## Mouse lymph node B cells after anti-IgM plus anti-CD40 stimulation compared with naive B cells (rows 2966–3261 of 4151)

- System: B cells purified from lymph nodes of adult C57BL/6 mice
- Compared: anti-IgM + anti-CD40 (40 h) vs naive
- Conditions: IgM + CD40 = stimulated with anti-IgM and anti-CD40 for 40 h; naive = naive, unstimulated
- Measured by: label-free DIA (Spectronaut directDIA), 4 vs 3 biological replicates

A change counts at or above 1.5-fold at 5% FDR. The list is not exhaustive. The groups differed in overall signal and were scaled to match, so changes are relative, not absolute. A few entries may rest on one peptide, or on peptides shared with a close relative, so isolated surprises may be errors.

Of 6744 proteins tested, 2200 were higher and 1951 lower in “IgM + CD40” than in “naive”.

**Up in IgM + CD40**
- Egr3 [2.1-fold, 4/4 agree, q=0.001]
- Btd [2.1-fold, 4/4 agree, q=0.0002]
- Mrpl49 [2.1-fold, 4/4 agree, q=0.0008]
- Mrpl33 [2.1-fold, 4/4 agree, q=0.005]
- Recql5 [2.1-fold, 4/4 agree, q=9e-05]
- Rnf34 [2.1-fold, 4/4 agree, q=0.004]
- Stip1 [2.1-fold, 4/4 agree, q=9e-07]
- Dync1li2 [2.1-fold, 4/4 agree, q=4e-05]
- Lman1 [2.1-fold, 4/4 agree, q=6e-06]
- Ccdc69 [2.1-fold, 4/4 agree, q=0.007]
- Atf2 [2.1-fold, 4/4 agree, q=0.01]
- Mpp7 [2.1-fold, 4/4 agree, q=0.0002]
- Bcl2l11 [2.1-fold, 4/4 agree, q=0.001]
- Parl [2.1-fold, 4/4 agree, q=0.004]
- Emc3 [2.1-fold, 4/4 agree, q=2e-05]
- Dnajc2 [2.1-fold, 4/4 agree, q=6e-05]
- Polr1f [2.1-fold, 4/4 agree, q=4e-05]
- Sugt1 [2.1-fold, 4/4 agree, q=4e-06]
- Pom121 [2.1-fold, 4/4 agree, q=2e-05]
- Pbdc1 [2.1-fold, 4/4 agree, q=7e-07]
- Ube2r2 [2.1-fold, 4/4 agree, q=0.0002]
- Mrps9 [2.1-fold, 4/4 agree, q=0.0001]
- Rnaseh2a [2.1-fold, 4/4 agree, q=6e-06]
- Ide [2.1-fold, 4/4 agree, q=6e-05]
- Metap2 [2.1-fold, 4/4 agree, q=6e-07]
- Cox7a2l [2.1-fold, 4/4 agree, q=0.0002]
- Rps27l [2.1-fold, 4/4 agree, q=1e-05]
- Sra1 [2.1-fold, 4/4 agree, q=0.0002]
- Cct5 [2.1-fold, 4/4 agree, q=5e-07]
- Mmaa [2.1-fold, 4/4 agree, q=0.0001]
- Naa35 [2.1-fold, 4/4 agree, q=3e-05]
- Ndufaf7 [2.1-fold, 4/4 agree, q=3e-05]
- Timm23 [2.1-fold, 4/4 agree, q=5e-05]
- Rbpms [2.1-fold, 4/4 agree, q=0.01]
- Rpl14 [2.1-fold, 4/4 agree, q=4e-07]
- Trub1 [2.1-fold, 4/4 agree, q=0.0001]
- Vgll4 [2.1-fold, 4/4 agree, q=0.04]
- Msh6 [2.1-fold, 4/4 agree, q=1e-06]
- Wdr74 [2.1-fold, 4/4 agree, q=4e-05]
- Rbm43 [2.1-fold, 4/4 agree, q=0.003]
- Elp3 [2.1-fold, 4/4 agree, q=4e-06]
- Txnl1 [2.1-fold, 4/4 agree, q=2e-06]
- Cmc1 [2.1-fold, 4/4 agree, q=0.002]
- Tagln2 [2.1-fold, 4/4 agree, q=6e-07]
- Atxn2l [2.1-fold, 4/4 agree, q=2e-06]
- Slx4ip [2.1-fold, 4/4 agree, q=0.003]
- Paip1 [2.1-fold, 4/4 agree, q=2e-05]
- Nepro [2.1-fold, 4/4 agree, q=0.0002]
- Psme4 [2.1-fold, 4/4 agree, q=0.003]
- Ppp4r2 [2.1-fold, 4/4 agree, q=1e-05]
- Cenpq [2.1-fold, 4/4 agree, q=0.004]
- Tomm40 [2.1-fold, 4/4 agree, q=9e-06]
- Aaas [2.1-fold, 4/4 agree, q=2e-05]
- Mrpl19 [2.1-fold, 4/4 agree, q=7e-05]
- Hspa8 [2.1-fold, 4/4 agree, q=3e-07]
- Rpa3 [2-fold, 4/4 agree, q=0.007]
- Sdf4 [2-fold, 4/4 agree, q=0.0009]
- Kifbp [2-fold, 4/4 agree, q=0.002]
- Spen [2-fold, 4/4 agree, q=2e-05]
- Pdxdc1 [2-fold, 4/4 agree, q=2e-05]
- Spout1 [2-fold, 4/4 agree, q=3e-05]
- Pygo2 [2-fold, 3/3 agree, q=0.04]
- Chordc1 [2-fold, 4/4 agree, q=2e-05]
- Abt1 [2-fold, 4/4 agree, q=4e-05]
- Ywhae [2-fold, 4/4 agree, q=0.0001]
- Nol9 [2-fold, 4/4 agree, q=1e-05]
- Eif4g3 [2-fold, 4/4 agree, q=3e-06]
- Pop7 [2-fold, 4/4 agree, q=0.002]
- Taf1a [2-fold, 4/4 agree, q=0.02]
- Zc3h15 [2-fold, 4/4 agree, q=6e-06]
- Eno3 [2-fold, 4/4 agree, q=4e-06]
- Mbtd1 [2-fold, 4/4 agree, q=0.005]
- Nup133 [2-fold, 4/4 agree, q=1e-06]
- Thop1 [2-fold, 4/4 agree, q=0.0005]
- Phgdh [2-fold, 4/4 agree, q=3e-06]
- Nol10 [2-fold, 4/4 agree, q=4e-05]
- Cdkal1 [2-fold, 4/4 agree, q=0.001]
- Rps24 [2-fold, 4/4 agree, q=3e-06]
- Cpox [2-fold, 4/4 agree, q=2e-05]
- Xpot [2-fold, 4/4 agree, q=2e-05]
- Syncrip [2-fold, 4/4 agree, q=7e-06]
- Tprn [2-fold, 4/4 agree, q=0.002]
- Prrc2c [2-fold, 4/4 agree, q=7e-07]
- Ubr7 [2-fold, 4/4 agree, q=0.0009]
- Sdf2l1 [2-fold, 4/4 agree, q=8e-06]
- Ube2g1 [2-fold, 4/4 agree, q=6e-05]
- Tgfb1 [2-fold, 4/4 agree, q=0.0005]
- Nup214 [2-fold, 4/4 agree, q=1e-05]
- Eif1ax [2-fold, 4/4 agree, q=0.0005]
- Senp3 [2-fold, 4/4 agree, q=3e-05]
- Fbxo4 [2-fold, 4/4 agree, q=0.0003]
- Drg1 [2-fold, 4/4 agree, q=7e-06]
- Ttc9c [2-fold, 4/4 agree, q=0.0004]
- Pold3 [2-fold, 4/4 agree, q=7e-05]
- Dph2 [2-fold, 4/4 agree, q=8e-05]
- Vbp1 [2-fold, 4/4 agree, q=3e-06]
- Poldip2 [2-fold, 4/4 agree, q=1e-05]
- Mrpl37 [2-fold, 4/4 agree, q=8e-06]
- Pip5k1c [2-fold, 4/4 agree, q=4e-05]
- Cdv3 [2-fold, 4/4 agree, q=4e-06]
- Kti12 [2-fold, 4/4 agree, q=3e-05]
- Eif4b [2-fold, 4/4 agree, q=8e-06]
- Agfg1 [2-fold, 4/4 agree, q=3e-05]
- Nudcd1 [2-fold, 4/4 agree, q=5e-06]
- Utp25 [2-fold, 4/4 agree, q=8e-06]
- Mrpl22 [2-fold, 4/4 agree, q=0.0002]
- Cyp20a1 [2-fold, 4/4 agree, q=1e-05]
- Cdan1 [2-fold, 4/4 agree, q=0.0009]
- Ahsa1 [2-fold, 4/4 agree, q=3e-06]
- Nacc1 [2-fold, 4/4 agree, q=9e-05]
- Gpn3 [2-fold, 4/4 agree, q=0.0003]
- Gk [2-fold, 4/4 agree, q=6e-06]
- Hsph1 [2-fold, 4/4 agree, q=3e-06]
- Mrpl27 [2-fold, 4/4 agree, q=0.0001]
- Nt5c2 [2-fold, 4/4 agree, q=1e-05]
- Cog5 [2-fold, 4/4 agree, q=7e-06]
- Rabl6 [2-fold, 4/4 agree, q=5e-05]
- Pgam5 [2-fold, 4/4 agree, q=1e-05]
- Aprt [2-fold, 4/4 agree, q=9e-06]
- Tmem9b [2-fold, 4/4 agree, q=0.0003]
- Urb2 [2-fold, 4/4 agree, q=4e-05]
- Hnrnpa1 [2-fold, 4/4 agree, q=9e-06]
- Btaf1 [2-fold, 4/4 agree, q=4e-06]
- Dnase2 [2-fold, 4/4 agree, q=0.0007]
- Mrpl4 [2-fold, 4/4 agree, q=2e-05]
- Snx18 [2-fold, 4/4 agree, q=0.02]
- Yars1 [2-fold, 4/4 agree, q=6e-06]
- Rpusd2 [2-fold, 4/4 agree, q=0.0001]
- Ltn1 [2-fold, 4/4 agree, q=4e-06]
- Mrps23 [2-fold, 4/4 agree, q=0.0001]
- Dis3l2 [2-fold, 4/4 agree, q=1e-05]
- Tsen2 [2-fold, 4/4 agree, q=0.0003]
- Mrpl38 [2-fold, 4/4 agree, q=2e-05]
- Rpl38 [2-fold, 4/4 agree, q=2e-06]
- Ehmt2 [2-fold, 4/4 agree, q=5e-05]
- Rfc3 [2-fold, 4/4 agree, q=1e-05]
- Rnf216 [2-fold, 4/4 agree, q=0.04]
- Upf1 [2-fold, 4/4 agree, q=0.0008]
- Mrps16 [2-fold, 4/4 agree, q=2e-05]
- Hectd1 [2-fold, 4/4 agree, q=9e-07]
- Spart [2-fold, 4/4 agree, q=0.0004]
- Rps23 [2-fold, 4/4 agree, q=2e-06]
- Hccs [2-fold, 4/4 agree, q=4e-05]
- Rpa1 [2-fold, 4/4 agree, q=1e-05]
- Mta1 [1.9-fold, 4/4 agree, q=4e-05]
- Nup98 [1.9-fold, 4/4 agree, q=6e-07]
- Rxra [1.9-fold, 4/4 agree, q=0.002]
- Q9CWU4 (UPF0690 protein C1orf52 homolog) [1.9-fold, 4/4 agree, q=0.0003]

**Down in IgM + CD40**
- Znf148 [1.9-fold, 4/4 agree, q=0.005]
- Crtc1 [1.9-fold, 4/4 agree, q=0.008]
- Sgpl1 [1.9-fold, 4/4 agree, q=9e-05]
- Pacc1 [1.9-fold, 4/4 agree, q=0.0005]
- Mob4 [1.9-fold, 4/4 agree, q=0.0005]
- Adss1 [1.9-fold, 4/4 agree, q=8e-05]
- Hadhb [1.9-fold, 4/4 agree, q=3e-06]
- Cstb [1.9-fold, 4/4 agree, q=4e-05]
- Rbsn [1.9-fold, 4/4 agree, q=0.002]
- Eef2k [1.9-fold, 4/4 agree, q=0.03]
- Trappc6b [1.9-fold, 4/4 agree, q=0.003]
- P04940 (Ig kappa chain V-VI region NQ2-17.4.1) [1.9-fold, 4/4 agree, q=0.001]
- Gigyf1 [1.9-fold, 4/4 agree, q=0.0004]
- Hmgn2 [1.9-fold, 4/4 agree, q=0.009]
- Sh3glb2 [1.9-fold, 4/4 agree, q=0.0002]
- Rabep2 [1.9-fold, 4/4 agree, q=3e-06]
- Adprs [1.9-fold, 4/4 agree, q=2e-05]
- Znf318 [1.9-fold, 4/4 agree, q=2e-05]
- Gtf3c1 [1.9-fold, 4/4 agree, q=6e-06]
- Dnajb4 [1.9-fold, 4/4 agree, q=0.005]
- Sike1 [1.9-fold, 4/4 agree, q=0.0002]
- Dock8 [1.9-fold, 4/4 agree, q=5e-07]
- Lipa [1.9-fold, 4/4 agree, q=0.002]
- Plekhf2 [1.9-fold, 4/4 agree, q=3e-05]
- Gxylt1 [1.9-fold, 4/4 agree, q=0.009]
- Hgsnat [1.9-fold, 4/4 agree, q=0.002]
- Znf280d [1.9-fold, 4/4 agree, q=0.002]
- Znf746 [1.9-fold, 4/4 agree, q=0.007]
- Mysm1 [1.9-fold, 4/4 agree, q=0.01]
- P01638 (Ig kappa chain V-V region L6) [1.9-fold, 4/4 agree, q=0.0003]
- Nit1 [1.9-fold, 4/4 agree, q=4e-05]
- Acot9 [1.9-fold, 4/4 agree, q=9e-05]
- Lnpep [1.9-fold, 4/4 agree, q=1e-06]
- Iqgap1 [1.9-fold, 4/4 agree, q=2e-06]
- Parp10 [1.9-fold, 4/4 agree, q=0.0006]
- Twf2 [1.9-fold, 4/4 agree, q=4e-06]
- Pik3ap1 [1.9-fold, 4/4 agree, q=0.002]
- Arpc1b [1.9-fold, 4/4 agree, q=8e-05]
- Ppp2r5a [1.9-fold, 4/4 agree, q=9e-05]
- Bpnt1 [1.9-fold, 4/4 agree, q=4e-06]
- Epc2 [1.9-fold, 4/4 agree, q=0.008]
- Phf20l1 [1.9-fold, 4/4 agree, q=0.01]
- Pnpla2 [1.9-fold, 4/4 agree, q=0.02]
- Itpkc [1.9-fold, 4/4 agree, q=0.04]
- Pik3ca [1.9-fold, 4/4 agree, q=0.002]
- Ugcg [1.9-fold, 4/4 agree, q=0.007]
- H2bc7 [1.9-fold, 4/4 agree, q=5e-05]
- Nfatc2ip [1.9-fold, 4/4 agree, q=0.0001]
- Mpi [1.9-fold, 4/4 agree, q=7e-05]
- Phf3 [1.9-fold, 4/4 agree, q=1e-05]
- Gstk1 [1.9-fold, 4/4 agree, q=0.0002]
- Rock1 [1.9-fold, 4/4 agree, q=5e-05]
- Dhrs11 [1.9-fold, 3/3 agree, q=0.006]
- Stk24 [1.9-fold, 4/4 agree, q=2e-06]
- Wipi2 [1.9-fold, 4/4 agree, q=0.002]
- Nherf1 [1.9-fold, 4/4 agree, q=2e-06]
- Psip1 [1.9-fold, 4/4 agree, q=2e-06]
- Spcs2 [1.9-fold, 4/4 agree, q=4e-06]
- Rfk [1.9-fold, 4/4 agree, q=0.001]
- Mug1 [1.9-fold, 4/4 agree, q=0.02]
- Zer1 [1.9-fold, 4/4 agree, q=0.001]
- Coro1c [1.9-fold, 4/4 agree, q=1e-05]
- Polb [1.9-fold, 4/4 agree, q=0.001]
- Pik3r4 [1.9-fold, 4/4 agree, q=2e-05]
- Pcmt1 [1.9-fold, 4/4 agree, q=0.0006]
- Zfyve26 [1.9-fold, 4/4 agree, q=0.002]
- Apeh [1.9-fold, 4/4 agree, q=5e-06]
- Iglc1 [1.9-fold, 4/4 agree, q=0.0001]
- Nsf [1.9-fold, 4/4 agree, q=3e-06]
- Etfdh [1.9-fold, 4/4 agree, q=4e-06]
- Gpatch11 [1.9-fold, 4/4 agree, q=0.0005]
- Armt1 [1.9-fold, 4/4 agree, q=2e-05]
- Tmem230 [1.9-fold, 4/4 agree, q=0.05]
- Ankrd54 [1.9-fold, 4/4 agree, q=0.001]
- Elmo2 [1.9-fold, 4/4 agree, q=0.0002]
- Ramac [1.9-fold, 4/4 agree, q=0.002]
- Chst3 [1.9-fold, 4/4 agree, q=0.001]
- Gmip [1.9-fold, 4/4 agree, q=4e-06]
- Irgq [1.9-fold, 4/4 agree, q=0.0006]
- Hip1r [1.9-fold, 4/4 agree, q=1e-06]
- Taf5 [1.9-fold, 4/4 agree, q=0.001]
- Ano6 [1.9-fold, 4/4 agree, q=0.0004]
- Slc25a51 [1.9-fold, 4/4 agree, q=0.007]
- Kmt2b [1.9-fold, 4/4 agree, q=6e-05]
- Cwf19l1 [1.9-fold, 4/4 agree, q=3e-06]
- Vasp [1.9-fold, 4/4 agree, q=3e-05]
- Mdp1 [1.9-fold, 4/4 agree, q=7e-05]
- Anxa2 [1.9-fold, 4/4 agree, q=0.009]
- Flot2 [1.9-fold, 4/4 agree, q=0.03]
- Hnrnpd [1.9-fold, 4/4 agree, q=4e-05]
- Nsd3 [1.9-fold, 4/4 agree, q=0.01]
- Arhgap1 [1.9-fold, 4/4 agree, q=1e-05]
- Ptpn7 [1.9-fold, 4/4 agree, q=0.0001]
- Pnp [1.9-fold, 4/4 agree, q=7e-06]
- Ncf4 [1.9-fold, 4/4 agree, q=4e-06]
- Actr2 [1.9-fold, 4/4 agree, q=6e-07]
- P01644 (Ig kappa chain V-V region HP R16.7) [1.9-fold, 4/4 agree, q=0.0004]
- Snx30 [1.9-fold, 4/4 agree, q=0.0004]
- Mtmr12 [1.8-fold, 4/4 agree, q=0.001]
- Uvrag [1.8-fold, 4/4 agree, q=0.0004]
- Cnp [1.8-fold, 4/4 agree, q=1e-06]
- Hdhd2 [1.8-fold, 4/4 agree, q=0.005]
- Slc9a1 [1.8-fold, 4/4 agree, q=0.02]
- Apex1 [1.8-fold, 4/4 agree, q=1e-05]
- Fkbp15 [1.8-fold, 4/4 agree, q=2e-06]
- Taok3 [1.8-fold, 4/4 agree, q=2e-05]
- Ppa2 [1.8-fold, 4/4 agree, q=2e-05]
- Dnpep [1.8-fold, 4/4 agree, q=3e-06]
- Ighv1-18 [1.8-fold, 4/4 agree, q=0.0003]
- Sec11a [1.8-fold, 4/4 agree, q=3e-05]
- Tango2 [1.8-fold, 4/4 agree, q=0.02]
- Armh3 [1.8-fold, 4/4 agree, q=0.001]
- Idh2 [1.8-fold, 4/4 agree, q=3e-06]
- Ap5m1 [1.8-fold, 4/4 agree, q=0.008]
- Tuba4a [1.8-fold, 4/4 agree, q=3e-05]
- Uros [1.8-fold, 4/4 agree, q=0.001]
- Aspscr1 [1.8-fold, 4/4 agree, q=0.0003]
- Limk2 [1.8-fold, 4/4 agree, q=0.0004]
- Hcls1 [1.8-fold, 4/4 agree, q=4e-06]
- Bcas2 [1.8-fold, 4/4 agree, q=0.0001]
- Stard3nl [1.8-fold, 4/4 agree, q=0.002]
- Vrk1 [1.8-fold, 4/4 agree, q=1e-05]
- Ifi35 [1.8-fold, 4/4 agree, q=0.0002]
- Rab22a [1.8-fold, 4/4 agree, q=0.0002]
- P01660 (Ig kappa chain V-III region PC 3741/TEPC 111) [1.8-fold, 4/4 agree, q=0.006]
- Letmd1 [1.8-fold, 4/4 agree, q=0.0004]
- Igkv12-41 [1.8-fold, 4/4 agree, q=3e-05]
- Myo1c [1.8-fold, 4/4 agree, q=5e-06]
- Mpg [1.8-fold, 4/4 agree, q=0.001]
- Aldh3b1 [1.8-fold, 4/4 agree, q=0.002]
- Prcc [1.8-fold, 4/4 agree, q=0.0002]
- Gatb [1.8-fold, 4/4 agree, q=0.0004]
- Gbe1 [1.8-fold, 4/4 agree, q=0.0004]
- Hibch [1.8-fold, 4/4 agree, q=2e-05]
- Cactin [1.8-fold, 4/4 agree, q=0.0001]
- Ndufa12 [1.8-fold, 4/4 agree, q=8e-05]
- Snx17 [1.8-fold, 4/4 agree, q=5e-05]
- Acat1 [1.8-fold, 4/4 agree, q=4e-06]
- Crbn [1.8-fold, 4/4 agree, q=0.003]
- Nckap1l [1.8-fold, 4/4 agree, q=2e-05]
- Ofd1 [1.8-fold, 4/4 agree, q=0.02]
- Mbd1 [1.8-fold, 4/4 agree, q=0.0003]
- Oxsm [1.8-fold, 4/4 agree, q=0.0004]
- Hacd3 [1.8-fold, 4/4 agree, q=7e-05]
- Abraxas2 [1.8-fold, 4/4 agree, q=6e-06]
- Itch [1.8-fold, 4/4 agree, q=0.0002]
- Elmo1 [1.8-fold, 4/4 agree, q=5e-06]
- Ccar1 [1.8-fold, 4/4 agree, q=4e-06]